RPL24A, Large ribosomal subunit protein eL24A, Saccharomyces cerevisiae

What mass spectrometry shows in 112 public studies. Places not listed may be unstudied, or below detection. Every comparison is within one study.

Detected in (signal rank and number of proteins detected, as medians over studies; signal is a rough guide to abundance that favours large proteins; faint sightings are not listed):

- meiotic cells	rank 200 of 2600 (1 study)
- cultured cells	rank 240 of 2800 (89 studies, middle half 130 to 520)
- yeast bread (Triticum aestivum with Saccharomyces cerevisiae)	rank 270 of 1400 (1 study)
- colonies	rank 1100 of 2500 (1 study)

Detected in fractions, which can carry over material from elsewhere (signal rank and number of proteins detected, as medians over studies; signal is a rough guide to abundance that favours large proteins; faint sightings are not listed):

- cultured cells, 78,000 g pellet	rank 93 of 2800 (1 study)
- cultured cells, chromatin	rank 120 of 4300 (2 studies, 78 to 160)
- cultured cells, carbonate-washed membranes	rank 120 of 2900 (1 study)
- cultured cells, 24,000 g pellet	rank 130 of 3400 (1 study)
- cultured cells, 12,000 g pellet	rank 150 of 3600 (1 study)
- cultured cells, ribosomes	rank 120 of 1900 (1 study)
- cultured cells, size-exclusion fraction 6 (high molecular weight)	rank 78 of 580 (1 study)
- cultured cells, size-exclusion fraction 5 (high molecular weight)	rank 85 of 610 (1 study)
- cultured cells, polysome fraction F4	rank 99 of 810 (1 study)
- cultured cells, cytosol	rank 180 of 2600 (1 study)
- cultured cells, 6,000 g pellet	rank 250 of 4000 (1 study)
- cultured cells, 1,000 g pellet	rank 250 of 3900 (1 study)
- cultured cells, vacuolar membrane	rank 210 of 2600 (1 study)
- cultured cells, monosome fraction F1	rank 130 of 1000 (1 study)
- cultured cells, polysome fraction F3	rank 130 of 840 (1 study)
- cultured cells, heavy polysome fraction F5	rank 120 of 680 (1 study)
- cultured cells, 3,000 g pellet	rank 280 of 3900 (1 study)
- cultured cells, polysome fraction F2 (disomes)	rank 160 of 920 (1 study)
- cultured cells, crude membranes	rank 350 of 3500 (1 study)
- cultured cells, insoluble fraction	rank 340 of 3000 (2 studies, 130 to 540)
- cultured cells, mitochondria	rank 390 of 3500 (2 studies, 290 to 490)
- cultured cells, nucleus	rank 440 of 3300 (1 study)
- cultured cells, ER membranes, Rtn1 immunoisolation	rank 380 of 2300 (1 study)
- cultured cells, soluble fraction	rank 350 of 1800 (3 studies, 180 to 500)
- cultured cells, vacuoles	rank 380 of 2000 (2 studies, 220 to 540)
- cultured cells, ER membranes, Elo3 immunoisolation	rank 390 of 2100 (1 study)

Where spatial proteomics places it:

- ribosome	yeast cells

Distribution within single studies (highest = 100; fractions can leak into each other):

- fractions of cultured cells: carbonate-washed membranes 100, crude membranes 45, whole 16, ER membranes, Rtn1 immunoisolation 16
- fractions of cultured cells: 100 kDa filter retentate 100, 50 kDa filter retentate 1, 30 kDa filter retentate 1
- fractions of cultured cells: 78,000 g pellet 100, 24,000 g pellet 32, cytosol 25, 12,000 g pellet 22, down to 6,000 g pellet 14

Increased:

- nitrogen limitation (C/N 50) vs carbon limitation — Saccharomyces cerevisiae chemostat cultures at dilution rate 0.2 per hour — 1.8× (n=2)
- 0.45 mM H2O2 (15 min) vs untreated, monosome fraction — sucrose gradient fractions of formaldehyde-crosslinked cytoplasmic extracts from Saccharomyces cerevisiae BY4741 cells — 5.3× (n=4)
- 10 mM 3-AT (15 min) vs untreated, monosome fraction — sucrose gradient fractions of formaldehyde-crosslinked cytoplasmic extracts from Saccharomyces cerevisiae BY4741 cells — 4.4× (n=4)
- UPF3 deletion vs wild type — Saccharomyces cerevisiae cells — 6.2× (n=4)
- PMR1 deletion vs wild type — Saccharomyces cerevisiae cells grown on synthetic minimal glucose medium for 24 h — 1.3× (n=3)

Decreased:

- tunicamycin (4 h) vs untreated — wild-type Saccharomyces cerevisiae cells grown in SCD medium — 1.8× (n=4)
- 37 °C for 30 min then recovery at 25 °C vs 25 °C — soluble fraction of Saccharomyces cerevisiae cultures — 2.2× (n=3)
- 42 °C for 30 min then recovery at 25 °C vs 25 °C — soluble fraction of Saccharomyces cerevisiae cultures — 2.8× (n=3)
- ups1Δ vs wild type — Saccharomyces cerevisiae cells grown in synthetic complete glucose medium — 1.6× (n=4)
- Hsf1 depletion with Msn2/Msn4 deletion vs wild type, at 37 °C for 60 min — Saccharomyces cerevisiae cells — 1.5× (n=3)
- 8 mM DTT (2 h) vs untreated — whole-cell homogenate of Saccharomyces cerevisiae (strain SSY122) cells grown in SCD medium — 2.6× (n=3)
- 2 ug/ml tunicamycin (3 h) vs untreated — whole-cell homogenate of Saccharomyces cerevisiae (strain SSY122) cells grown in SCD medium — 2.6× (n=3)
- ethanol vs glucose as carbon source, wild type — Saccharomyces cerevisiae cells — 1.9× (n=4)

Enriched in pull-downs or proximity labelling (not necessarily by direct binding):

- Nhp2-myc pull-down vs control pull-down — anti-myc immunoprecipitates from Saccharomyces cerevisiae cells — 3.3× (n=3)
- wild-type uS5-FTP pull-down vs FTP alone — FTP affinity purifications from Saccharomyces cerevisiae cells — 4.4× (n=4)
- Myc-tagged wild-type Stm1 pull-down vs control pull-down — anti-Myc pull-downs from Saccharomyces cerevisiae cells — 21× (n=3)
- Myc-tagged N-terminal deletion Stm1 pull-down vs control pull-down — anti-Myc pull-downs from Saccharomyces cerevisiae cells — 15× (n=3)
- Stm1 pull-down vs GFP control pull-down — anti-c-Myc pull-downs from Saccharomyces cerevisiae cells treated with cycloheximide — quantified only in Stm1 full-length (n=3)
- Stm1 deltaIDR pull-down vs GFP control pull-down — anti-c-Myc pull-downs from Saccharomyces cerevisiae cells treated with cycloheximide — quantified only in Stm1 deltaIDR (n=3)
- Prp43-TAP pull-down vs untagged control pull-down — TAP pull-downs from Saccharomyces cerevisiae BY4741 cells grown in YPD — 4× (n=4)

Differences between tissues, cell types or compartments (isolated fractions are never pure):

- Elo3-isolated ER membranes vs whole cell lysate — Saccharomyces cerevisiae cells expressing Elo3 bait grown in SCD complete medium — 4.5× higher (n=3)
- Rtn1-isolated ER membranes vs whole cell lysate — Saccharomyces cerevisiae cells expressing Rtn1 bait grown in SCD complete medium — 5.1× higher (n=3)

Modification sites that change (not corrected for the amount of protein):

- S7 phosphorylation (P04449): starvation vs exponential growth — Saccharomyces cerevisiae BY4741 cells — 2.9× lower (n=2)
- S95 phosphorylation (P04449): starvation vs exponential growth — Saccharomyces cerevisiae BY4741 cells — 2.8× higher (n=2)
- T83 phosphorylation (P04449): starvation vs exponential growth — Saccharomyces cerevisiae BY4741 cells — quantified only in Exponential (n=2)